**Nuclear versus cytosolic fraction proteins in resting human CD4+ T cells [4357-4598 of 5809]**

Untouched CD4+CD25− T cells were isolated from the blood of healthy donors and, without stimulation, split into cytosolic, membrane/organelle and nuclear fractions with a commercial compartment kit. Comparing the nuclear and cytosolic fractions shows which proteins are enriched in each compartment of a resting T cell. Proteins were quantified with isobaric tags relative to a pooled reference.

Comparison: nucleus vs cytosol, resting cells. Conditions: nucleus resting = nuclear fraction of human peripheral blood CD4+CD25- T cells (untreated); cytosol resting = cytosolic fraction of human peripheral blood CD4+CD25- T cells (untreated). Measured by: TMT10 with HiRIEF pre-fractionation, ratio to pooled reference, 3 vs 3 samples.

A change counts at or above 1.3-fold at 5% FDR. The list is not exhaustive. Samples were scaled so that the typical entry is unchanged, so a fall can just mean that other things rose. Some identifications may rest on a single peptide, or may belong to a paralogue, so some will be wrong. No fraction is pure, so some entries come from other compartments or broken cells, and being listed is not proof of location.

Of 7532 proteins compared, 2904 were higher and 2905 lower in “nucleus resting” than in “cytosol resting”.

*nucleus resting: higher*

| gene | protein name | fold | same direction in | q |
| --- | --- | --- | --- | --- |
| ZNF593 | Zinc finger protein 593 | 1.9-fold | 3/3 | 0.004 |
| TESPA1 | Protein TESPA1 | 1.9-fold | 3/3 | 0.04 |
| LIAS | Lipoyl synthase, mitochondrial | 1.9-fold | 3/3 | 0.01 |
| RHOT2 | Mitochondrial Rho GTPase 2 | 1.9-fold | 3/3 | 0.005 |
| RYBP | RING1 and YY1-binding protein | 1.9-fold | 3/3 | 0.03 |
| ADCK2 | aarF domain containing kinase 2 | 1.9-fold | 3/3 | 0.006 |
| SKI | Ski oncogene | 1.9-fold | 3/3 | 0.02 |
| CGAS | Cyclic GMP-AMP synthase | 1.9-fold | 3/3 | 0.02 |
| POU2F1 | POU class 2 homeobox 1 | 1.9-fold | 3/3 | 0.003 |
| LAMTOR5 | late endosomal/lysosomal adaptor, MAPK and MTOR activator 5 | 1.9-fold | 3/3 | 0.02 |
| TARS2 | Threonine--tRNA ligase, mitochondrial | 1.9-fold | 3/3 | 0.006 |
| SQOR | Sulfide:quinone oxidoreductase, mitochondrial | 1.9-fold | 3/3 | 0.005 |
| BCL7C | B-cell CLL/lymphoma 7 protein family member C | 1.9-fold | 3/3 | 0.01 |
| ST3GAL1 | ST3 beta-galactoside alpha-2,3-sialyltransferase 1 | 1.9-fold | 3/3 | 0.01 |
| SURF1 | Surfeit locus protein 1 | 1.9-fold | 3/3 | 0.01 |
| RPP40 | Ribonuclease P protein subunit p40 | 1.9-fold | 3/3 | 0.006 |
| ACSL4 | Long-chain-fatty-acid--CoA ligase 4 | 1.9-fold | 3/3 | 0.008 |
| TFDP1 | Transcription factor Dp-1 | 1.9-fold | 2/2 | 0.02 |
| SDAD1 | SDA1 domain containing 1 | 1.9-fold | 3/3 | 0.005 |
| BCS1L | Mitochondrial chaperone BCS1 | 1.9-fold | 3/3 | 0.009 |
| DHX38 | Pre-mRNA-splicing factor ATP-dependent RNA helicase PRP16 | 1.9-fold | 3/3 | 0.005 |
| NDUFA7 | NADH dehydrogenase [ubiquinone] 1 alpha subcomplex subunit 7 | 1.9-fold | 3/3 | 0.02 |
| TMEM186 | Transmembrane protein 186 | 1.9-fold | 3/3 | 0.02 |
| DNAJC3 | DnaJ homolog subfamily C member 3 | 1.9-fold | 3/3 | 0.01 |
| ACOT13 | Acyl-coenzyme A thioesterase 13 | 1.9-fold | 3/3 | 0.005 |
| SLC33A1 | Acetyl-coenzyme A transporter 1 | 1.9-fold | 3/3 | 0.006 |
| PI16 | Peptidase inhibitor 16 | 1.9-fold | 3/3 | 0.005 |
| PDK1 | [Pyruvate dehydrogenase (acetyl-transferring)] kinase isozyme 1, mitochondrial | 1.9-fold | 3/3 | 0.004 |
| NDUFA2 | NADH dehydrogenase [ubiquinone] 1 alpha subcomplex subunit 2 | 1.9-fold | 3/3 | 0.01 |
| PNKP | Bifunctional polynucleotide phosphatase/kinase | 1.9-fold | 3/3 | 0.004 |
| CBX3 | Chromobox protein homolog 3 | 1.9-fold | 3/3 | 0.004 |
| TM9SF3 | Transmembrane 9 superfamily member 3 | 1.9-fold | 3/3 | 0.005 |
| CR1 | Complement receptor type 1 | 1.9-fold | 3/3 | 0.02 |
| NAPEPLD | N-acyl phosphatidylethanolamine phospholipase D | 1.9-fold | 2/2 | 0.04 |
| RPP30 | Ribonuclease P protein subunit p30 | 1.9-fold | 3/3 | 0.007 |
| KLKB1 | Plasma kallikrein | 1.9-fold | 3/3 | 0.01 |
| ATP2A3 | Sarcoplasmic/endoplasmic reticulum calcium ATPase 3 | 1.9-fold | 3/3 | 0.007 |
| USP48 | Ubiquitin carboxyl-terminal hydrolase 48 | 1.9-fold | 3/3 | 0.006 |
| ELMOD2 | ELMO domain containing 2 | 1.9-fold | 3/3 | 0.007 |
| MED30 | Mediator of RNA polymerase II transcription subunit 30 | 1.9-fold | 3/3 | 0.004 |
| CRAT | Carnitine O-acetyltransferase | 1.9-fold | 3/3 | 0.005 |
| SFT2D3 | Vesicle transport protein SFT2C | 1.9-fold | 3/3 | 0.01 |
| BUB3 | Mitotic checkpoint protein BUB3 | 1.9-fold | 3/3 | 0.009 |
| RHBDF2 | Inactive rhomboid protein 2 | 1.9-fold | 3/3 | 0.02 |
| SLC16A3 | Monocarboxylate transporter 4 | 1.9-fold | 3/3 | 0.004 |
| MRPL37 | Large ribosomal subunit protein mL37 | 1.9-fold | 3/3 | 0.004 |
| HCCS | Holocytochrome c-type synthase | 1.9-fold | 3/3 | 0.01 |
| HSPA9 | Stress-70 protein, mitochondrial | 1.9-fold | 3/3 | 0.005 |
| ETFA | Electron transfer flavoprotein subunit alpha, mitochondrial | 1.9-fold | 3/3 | 0.005 |
| VTI1B | Vesicle transport through interaction with t-SNAREs homolog 1B | 1.9-fold | 3/3 | 0.003 |
| ITGAM | integrin subunit alpha M | 1.9-fold | 3/3 | 0.005 |
| PPP1R8 | Nuclear inhibitor of protein phosphatase 1 | 1.9-fold | 3/3 | 0.01 |
| MED15 | Mediator of RNA polymerase II transcription subunit 15 | 1.9-fold | 3/3 | 0.007 |
| RUVBL1 | RuvB-like 1 | 1.8-fold | 3/3 | 0.02 |
| SDF4 | stromal cell derived factor 4 | 1.8-fold | 3/3 | 0.004 |
| HNRNPF | Heterogeneous nuclear ribonucleoprotein F | 1.8-fold | 3/3 | 0.009 |
| TMLHE | Trimethyllysine dioxygenase, mitochondrial | 1.8-fold | 3/3 | 0.005 |
| SYTL2 | Synaptotagmin-like protein 2 | 1.8-fold | 3/3 | 0.006 |
| GFM1 | Elongation factor G, mitochondrial | 1.8-fold | 3/3 | 0.008 |
| IARS2 | Isoleucine--tRNA ligase, mitochondrial | 1.8-fold | 3/3 | 0.005 |
| DHRS4 | Dehydrogenase/reductase SDR family member 4 | 1.8-fold | 3/3 | 0.004 |
| ATP1B3 | Sodium/potassium-transporting ATPase subunit beta-3 | 1.8-fold | 3/3 | 0.005 |
| NOMO2 | BOS complex subunit NOMO2 | 1.8-fold | 3/3 | 0.03 |
| ZNF775 | zinc finger protein 775 | 1.8-fold | 3/3 | 0.007 |
| EPHX1 | Epoxide hydrolase 1 | 1.8-fold | 3/3 | 0.02 |
| ACO2 | Aconitate hydratase, mitochondrial | 1.8-fold | 3/3 | 0.006 |
| NSUN4 | 5-cytosine rRNA methyltransferase NSUN4 | 1.8-fold | 3/3 | 0.04 |
| APMAP | Adipocyte plasma membrane-associated protein | 1.8-fold | 3/3 | 0.005 |
| TMEM123 | transmembrane protein 123 | 1.8-fold | 3/3 | 0.007 |
| GLT8D1 | Glycosyltransferase 8 domain-containing protein 1 | 1.8-fold | 3/3 | 0.007 |
| MRPL28 | mitochondrial ribosomal protein L28 | 1.8-fold | 3/3 | 0.02 |
| HIVEP3 | Transcription factor HIVEP3 | 1.8-fold | 3/3 | 0.02 |
| ATAD3B | ATPase family, AAA domain containing 3B | 1.8-fold | 3/3 | 0.03 |
| PLEKHO1 | Pleckstrin homology domain-containing family O member 1 | 1.8-fold | 3/3 | 0.02 |
| SLC43A1 | Large neutral amino acids transporter small subunit 3 | 1.8-fold | 2/2 | 0.02 |
| SCAMP1 | Secretory carrier-associated membrane protein 1 | 1.8-fold | 3/3 | 0.005 |
| PCYOX1 | Prenylcysteine oxidase 1 | 1.8-fold | 3/3 | 0.006 |
| NDUFAF4 | NADH dehydrogenase [ubiquinone] 1 alpha subcomplex assembly factor 4 | 1.8-fold | 3/3 | 0.009 |
| FAM204A | family with sequence similarity 204 member A | 1.8-fold | 3/3 | 0.02 |
| CLPB | Mitochondrial disaggregase | 1.8-fold | 3/3 | 0.008 |
| TMEM106B | Transmembrane protein 106B | 1.8-fold | 3/3 | 0.02 |
| ALKBH5 | RNA demethylase ALKBH5 | 1.8-fold | 3/3 | 0.009 |
| CLK2 | CDC like kinase 2 | 1.8-fold | 3/3 | 0.008 |
| CD247 | T-cell surface glycoprotein CD3 zeta chain | 1.8-fold | 3/3 | 0.005 |
| RMDN3 | Regulator of microtubule dynamics protein 3 | 1.8-fold | 3/3 | 0.05 |
| LSS | Lanosterol synthase | 1.8-fold | 3/3 | 0.01 |
| NDUFV3 | NADH dehydrogenase [ubiquinone] flavoprotein 3, mitochondrial | 1.8-fold | 3/3 | 0.006 |
| RXRB | Retinoic acid receptor RXR-beta | 1.8-fold | 3/3 | 0.004 |
| PRNP | Major prion protein | 1.8-fold | 3/3 | 0.005 |
| TRBV27 | T cell receptor beta variable 27 | 1.8-fold | 2/2 | 0.05 |
| SEC22A | SEC22 homolog A, vesicle trafficking protein | 1.8-fold | 3/3 | 0.03 |
| ENSP00000433967.1 |  | 1.8-fold | 3/3 | 0.007 |
| SRRT | Serrate RNA effector molecule homolog | 1.8-fold | 3/3 | 0.02 |
| MKKS | McKusick-Kaufman syndrome | 1.8-fold | 3/3 | 0.02 |
| ATP5F1 | ATP synthase, H+ transporting, mitochondrial Fo complex subunit B1 | 1.8-fold | 3/3 | 0.008 |
| SLC12A4 | solute carrier family 12 member 4 | 1.8-fold | 3/3 | 0.02 |
| SLC25A3 | Solute carrier family 25 member 3 | 1.8-fold | 3/3 | 0.006 |
| TBRG4 | FAST kinase domain-containing protein 4 | 1.8-fold | 3/3 | 0.01 |
| YIF1A | Yip1 interacting factor homolog A, membrane trafficking protein | 1.8-fold | 3/3 | 0.008 |
| ERF | ETS domain-containing transcription factor ERF | 1.8-fold | 3/3 | 0.009 |
| CLYBL | Citramalyl-CoA lyase, mitochondrial | 1.8-fold | 3/3 | 0.006 |
| IGF1R | insulin like growth factor 1 receptor | 1.8-fold | 3/3 | 0.006 |
| TRBV11-3 | T cell receptor beta variable 11-3 | 1.8-fold | 3/3 | 0.01 |
| OXCT1 | Succinyl-CoA:3-ketoacid coenzyme A transferase 1, mitochondrial | 1.8-fold | 3/3 | 0.008 |
| PHB2 | Prohibitin-2 | 1.8-fold | 3/3 | 0.006 |
| MRPL55 | Large ribosomal subunit protein mL55 | 1.8-fold | 3/3 | 0.005 |
| SUMO3 | Small ubiquitin-related modifier 3 | 1.8-fold | 3/3 | 0.009 |
| PISD | Phosphatidylserine decarboxylase proenzyme, mitochondrial | 1.8-fold | 3/3 | 0.03 |
| POLR1C | DNA-directed RNA polymerases I and III subunit RPAC1 | 1.8-fold | 3/3 | 0.01 |
| ETFB | Electron transfer flavoprotein subunit beta | 1.8-fold | 3/3 | 0.006 |
| TAPBP | Tapasin | 1.8-fold | 3/3 | 0.007 |
| MACROD1 | ADP-ribose glycohydrolase MACROD1 | 1.8-fold | 3/3 | 0.01 |
| FLOT2 | Flotillin-2 | 1.8-fold | 3/3 | 0.006 |
| DLST | Dihydrolipoyllysine-residue succinyltransferase component of 2-oxoglutarate dehydrogenase complex, mitochondrial | 1.8-fold | 3/3 | 0.006 |
| TIMM50 | Mitochondrial import inner membrane translocase subunit TIM50 | 1.8-fold | 3/3 | 0.007 |
| CD4 | T-cell surface glycoprotein CD4 | 1.8-fold | 3/3 | 0.004 |
| RFC2 | Replication factor C subunit 2 | 1.8-fold | 3/3 | 0.006 |
| CREBBP | CREB-binding protein | 1.8-fold | 3/3 | 0.004 |
| NDUFV2 | NADH dehydrogenase [ubiquinone] flavoprotein 2, mitochondrial | 1.8-fold | 3/3 | 0.006 |
| TMED10 | Transmembrane emp24 domain-containing protein 10 | 1.8-fold | 3/3 | 0.01 |
| TSR1 | Pre-rRNA-processing protein TSR1 homolog | 1.8-fold | 3/3 | 0.006 |

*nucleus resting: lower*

| gene name | name | fold | same direction in | q |
| --- | --- | --- | --- | --- |
| BICD2 | Protein bicaudal D homolog 2 | 2.3-fold | 3/3 | 0.001 |
| ACTR2 | Actin-related protein 2 | 2.3-fold | 3/3 | 0.002 |
| RPS17 | ribosomal protein S17 | 2.3-fold | 3/3 | 0.003 |
| OSBPL11 | Oxysterol-binding protein-related protein 11 | 2.3-fold | 3/3 | 0.001 |
| CAMK1D | Calcium/calmodulin-dependent protein kinase type 1D | 2.3-fold | 3/3 | 0.006 |
| HEBP1 | Heme-binding protein 1 | 2.3-fold | 3/3 | 0.001 |
| RB1CC1 | RB1-inducible coiled-coil protein 1 | 2.3-fold | 3/3 | 0.001 |
| CASP4 | Caspase-4 | 2.3-fold | 3/3 | 0.0009 |
| KIF21B | Kinesin-like protein KIF21B | 2.3-fold | 3/3 | 0.001 |
| TMEM102 | Transmembrane protein 102 | 2.3-fold | 3/3 | 0.003 |
| PTPN9 | protein tyrosine phosphatase, non-receptor type 9 | 2.3-fold | 3/3 | 0.002 |
| PLS3 | Plastin-3 | 2.3-fold | 3/3 | 0.004 |
| RPL3L | Ribosomal protein uL3-like | 2.3-fold | 3/3 | 0.003 |
| AKAP9 | A-kinase anchor protein 9 | 2.3-fold | 3/3 | 0.001 |
| AKAP11 | A-kinase anchor protein 11 | 2.3-fold | 3/3 | 0.003 |
| COG4 | component of oligomeric golgi complex 4 | 2.3-fold | 3/3 | 0.001 |
| KSR1 | kinase suppressor of ras 1 | 2.3-fold | 3/3 | 0.002 |
| PSMA4 | proteasome subunit alpha 4 | 2.3-fold | 3/3 | 0.009 |
| UNK | RING finger protein unkempt homolog | 2.3-fold | 3/3 | 0.001 |
| C17orf75 | chromosome 17 open reading frame 75 | 2.3-fold | 3/3 | 0.001 |
| ENSP00000451235.1 |  | 2.3-fold | 3/3 | 0.001 |
| SRGAP2 | SLIT-ROBO Rho GTPase activating protein 2 | 2.3-fold | 3/3 | 0.001 |
| SNX15 | Sorting nexin-15 | 2.3-fold | 3/3 | 0.003 |
| HAUS5 | HAUS augmin-like complex subunit 5 | 2.3-fold | 3/3 | 0.007 |
| WDR45B | WD repeat domain phosphoinositide-interacting protein 3 | 2.3-fold | 3/3 | 0.002 |
| ANKZF1 | tRNA endonuclease ANKZF1 | 2.3-fold | 3/3 | 0.004 |
| PSMG2 | Proteasome assembly chaperone 2 | 2.3-fold | 3/3 | 0.005 |
| KLHL22 | Kelch-like protein 22 | 2.3-fold | 3/3 | 0.01 |
| RICTOR | Rapamycin-insensitive companion of mTOR | 2.3-fold | 3/3 | 0.001 |
| OSBPL2 | Oxysterol-binding protein-related protein 2 | 2.3-fold | 3/3 | 0.002 |
| CAMSAP2 | Calmodulin-regulated spectrin-associated protein 2 | 2.3-fold | 3/3 | 0.008 |
| GDAP2 | Ganglioside-induced differentiation-associated protein 2 | 2.3-fold | 3/3 | 0.004 |
| RPS3A | Small ribosomal subunit protein eS1 | 2.3-fold | 3/3 | 0.002 |
| ZC3H15 | Zinc finger CCCH domain-containing protein 15 | 2.2-fold | 3/3 | 0.002 |
| GPX4 | Phospholipid hydroperoxide glutathione peroxidase GPX4 | 2.2-fold | 3/3 | 0.006 |
| LIPA | lipase A, lysosomal acid type | 2.2-fold | 3/3 | 0.002 |
| PSMB9 | Proteasome subunit beta type-9 | 2.2-fold | 3/3 | 0.002 |
| SSH2 | Protein phosphatase Slingshot homolog 2 | 2.2-fold | 3/3 | 0.002 |
| TRAPPC2L | Trafficking protein particle complex subunit 2-like protein | 2.2-fold | 3/3 | 0.003 |
| LYST | Lysosomal-trafficking regulator | 2.2-fold | 3/3 | 0.002 |
| PSPH | phosphoserine phosphatase | 2.2-fold | 3/3 | 0.005 |
| DUS1L | tRNA-dihydrouridine(16/17) synthase [NAD(P)(+)]-like | 2.2-fold | 3/3 | 0.01 |
| IDE | Insulin-degrading enzyme | 2.2-fold | 3/3 | 0.002 |
| RFLNB | Refilin-B | 2.2-fold | 3/3 | 0.01 |
| ATG4C | Cysteine protease ATG4C | 2.2-fold | 3/3 | 0.01 |
| UGDH | UDP-glucose 6-dehydrogenase | 2.2-fold | 3/3 | 0.002 |
| RPAP2 | Putative RNA polymerase II subunit B1 CTD phosphatase RPAP2 | 2.2-fold | 3/3 | 0.002 |
| PCBP1 | Poly(rC)-binding protein 1 | 2.2-fold | 3/3 | 0.002 |
| AP3M1 | AP-3 complex subunit mu-1 | 2.2-fold | 3/3 | 0.004 |
| EVI5L | EVI5-like protein | 2.2-fold | 3/3 | 0.005 |
| GCC1 | GRIP and coiled-coil domain-containing protein 1 | 2.2-fold | 3/3 | 0.003 |
| AKTIP | AKT-interacting protein | 2.2-fold | 3/3 | 0.01 |
| PSMD7 | 26S proteasome non-ATPase regulatory subunit 7 | 2.2-fold | 3/3 | 0.002 |
| JMJD6 | arginine demethylase and lysine hydroxylase | 2.2-fold | 3/3 | 0.002 |
| ULK1 | Serine/threonine-protein kinase ULK1 | 2.2-fold | 3/3 | 0.005 |
| UPF2 | Regulator of nonsense transcripts 2 | 2.2-fold | 3/3 | 0.002 |
| HK2 | Hexokinase-2 | 2.2-fold | 3/3 | 0.001 |
| CYFIP1 | Cytoplasmic FMR1-interacting protein 1 | 2.2-fold | 3/3 | 0.007 |
| ARHGEF1 | Rho guanine nucleotide exchange factor 1 | 2.2-fold | 3/3 | 0.01 |
| NAPA | Alpha-soluble NSF attachment protein | 2.2-fold | 3/3 | 0.002 |
| BBS9 | Protein PTHB1 | 2.2-fold | 3/3 | 0.03 |
| GAN | gigaxonin | 2.2-fold | 3/3 | 0.02 |
| ZFP36L2 | mRNA decay activator protein ZFP36L2 | 2.2-fold | 3/3 | 0.006 |
| CDC42BPB | Serine/threonine-protein kinase MRCK beta | 2.2-fold | 3/3 | 0.002 |
| RPL3 | Large ribosomal subunit protein uL3 | 2.2-fold | 3/3 | 0.002 |
| SH3GLB2 | Endophilin-B2 | 2.2-fold | 3/3 | 0.002 |
| METAP2 | methionyl aminopeptidase 2 | 2.2-fold | 2/2 | 0.04 |
| KBTBD4 | Kelch repeat and BTB domain-containing protein 4 | 2.2-fold | 3/3 | 0.002 |
| PUS7L | Pseudouridylate synthase PUS7L | 2.2-fold | 2/2 | 0.008 |
| SNRK | SNF-related serine/threonine-protein kinase | 2.2-fold | 3/3 | 0.009 |
| DDHD1 | DDHD domain containing 1 | 2.2-fold | 3/3 | 0.007 |
| SCPEP1 | Retinoid-inducible serine carboxypeptidase | 2.2-fold | 3/3 | 0.002 |
| SH3BP2 | SH3 domain binding protein 2 | 2.2-fold | 2/2 | 0.03 |
| GIGYF1 | GRB10-interacting GYF protein 1 | 2.2-fold | 3/3 | 0.002 |
| ARRB1 | Beta-arrestin-1 | 2.2-fold | 3/3 | 0.003 |
| CLIC5 | Chloride intracellular channel protein 5 | 2.2-fold | 2/2 | 0.01 |
| USP38 | Ubiquitin carboxyl-terminal hydrolase 38 | 2.2-fold | 2/2 | 0.03 |
| CNOT3 | CCR4-NOT transcription complex subunit 3 | 2.2-fold | 3/3 | 0.003 |
| ASCC2 | Activating signal cointegrator 1 complex subunit 2 | 2.2-fold | 3/3 | 0.002 |
| NSUN2 | RNA cytosine C(5)-methyltransferase NSUN2 | 2.2-fold | 3/3 | 0.001 |
| PRMT9 | Protein arginine N-methyltransferase 9 | 2.2-fold | 3/3 | 0.001 |
| UBXN7 | UBX domain-containing protein 7 | 2.2-fold | 3/3 | 0.001 |
| IVNS1ABP | Influenza virus NS1A-binding protein | 2.2-fold | 3/3 | 0.003 |
| PRKACB | cAMP-dependent protein kinase catalytic subunit beta | 2.2-fold | 3/3 | 0.007 |
| FBXL15 | F-box and leucine rich repeat protein 15 | 2.2-fold | 2/2 | 0.05 |
| HINT3 | Adenosine 5'-monophosphoramidase HINT3 | 2.2-fold | 3/3 | 0.05 |
| EEF1A2 | Elongation factor 1-alpha 2 | 2.2-fold | 3/3 | 0.03 |
| MYO6 | myosin VI | 2.2-fold | 3/3 | 0.004 |
| PRPF39 | Pre-mRNA-processing factor 39 | 2.2-fold | 3/3 | 0.001 |
| HCLS1 | Hematopoietic lineage cell-specific protein | 2.2-fold | 3/3 | 0.01 |
| OXR1 | Oxidation resistance protein 1 | 2.2-fold | 3/3 | 0.03 |
| TWF2 | Twinfilin-2 | 2.2-fold | 3/3 | 0.003 |
| FBXL12 | F-box/LRR-repeat protein 12 | 2.2-fold | 2/2 | 0.02 |
| FBXO42 | F-box only protein 42 | 2.2-fold | 3/3 | 0.003 |
| COG7 | Conserved oligomeric Golgi complex subunit 7 | 2.2-fold | 3/3 | 0.002 |
| MTOR | Serine/threonine-protein kinase mTOR | 2.2-fold | 3/3 | 0.001 |
| MKRN1 | E3 ubiquitin-protein ligase makorin-1 | 2.2-fold | 3/3 | 0.004 |
| PRMT2 | Protein arginine N-methyltransferase 2 | 2.2-fold | 3/3 | 0.003 |
| TDRD7 | Tudor domain-containing protein 7 | 2.2-fold | 3/3 | 0.004 |
| RALGAPB | Ral GTPase-activating protein subunit beta | 2.2-fold | 3/3 | 0.004 |
| SHARPIN | Sharpin | 2.2-fold | 3/3 | 0.008 |
| ERI3 | ERI1 exoribonuclease 3 | 2.2-fold | 3/3 | 0.01 |
| RPA3 | Replication protein A 14 kDa subunit | 2.2-fold | 3/3 | 0.003 |
| ARPC1B | actin related protein 2/3 complex subunit 1B | 2.2-fold | 3/3 | 0.006 |
| CNOT1 | CCR4-NOT transcription complex subunit 1 | 2.2-fold | 3/3 | 0.002 |
| PSAP | Prosaposin | 2.2-fold | 3/3 | 0.001 |
| EIF2S2 | Eukaryotic translation initiation factor 2 subunit 2 | 2.2-fold | 3/3 | 0.004 |
| DNAJC21 | DnaJ heat shock protein family (Hsp40) member C21 | 2.2-fold | 3/3 | 0.002 |
| TNPO1 | Transportin-1 | 2.2-fold | 3/3 | 0.002 |
| RASGRP2 | RAS guanyl-releasing protein 2 | 2.2-fold | 3/3 | 0.001 |
| HAUS3 | HAUS augmin-like complex subunit 3 | 2.2-fold | 3/3 | 0.004 |
| ENSP00000451898.1 |  | 2.2-fold | 3/3 | 0.002 |
| ITPK1 | Inositol-tetrakisphosphate 1-kinase | 2.2-fold | 3/3 | 0.04 |
| KTI12 | Protein KTI12 homolog | 2.2-fold | 3/3 | 0.02 |
| WDR41 | WD repeat domain 41 | 2.2-fold | 2/2 | 0.02 |
| CFDP1 | Craniofacial development protein 1 | 2.2-fold | 3/3 | 0.001 |
| PLPP1 | Phospholipid phosphatase 1 | 2.2-fold | 2/2 | 0.007 |
| SNX9 | Sorting nexin-9 | 2.2-fold | 3/3 | 0.002 |
| PIN1 | Peptidyl-prolyl cis-trans isomerase NIMA-interacting 1 | 2.2-fold | 3/3 | 0.007 |
| HPS4 | BLOC-3 complex member HPS4 | 2.2-fold | 3/3 | 0.001 |
| DOCK5 | Dedicator of cytokinesis protein 5 | 2.2-fold | 3/3 | 0.007 |